# Boca/MESD chaperone for YWTD beta-propeller-EGF (bmy-1), Caenorhabditis elegans

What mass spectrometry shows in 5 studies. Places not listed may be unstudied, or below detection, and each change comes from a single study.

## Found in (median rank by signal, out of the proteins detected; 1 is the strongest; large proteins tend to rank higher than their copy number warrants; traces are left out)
• whole body [rank 2800 of 5000 (2 studies, 2300 to 3300)]
• whole organism [rank 2900 of 5100 (2 studies, 2800 to 2900)]

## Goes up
• whole Caenorhabditis elegans worms; ufd-3 mutant vs wild type: 2.1-fold (n=3)
• whole adult C. elegans worms; day 5 vs day 1 of adulthood, wild type: 1.6-fold (n=4)